# Centromere protein V (CENPV) in Chlorocebus sabaeus [A0A0D9R8V0]

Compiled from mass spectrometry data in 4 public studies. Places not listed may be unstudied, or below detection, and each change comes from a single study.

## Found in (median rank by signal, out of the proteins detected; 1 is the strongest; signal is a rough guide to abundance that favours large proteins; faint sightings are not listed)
- COS-7 cells — no. 1900 of 7900 (1 study)
- Vero E6 cells — no. 2300 of 5100 (2 studies, 960 to 3700)
- Vero E6 cells (Chlorocebus sabaeus with Severe acute respiratory syndrome coronavirus 2) — no. 2300 of 4400 (3 studies, 980 to 3300)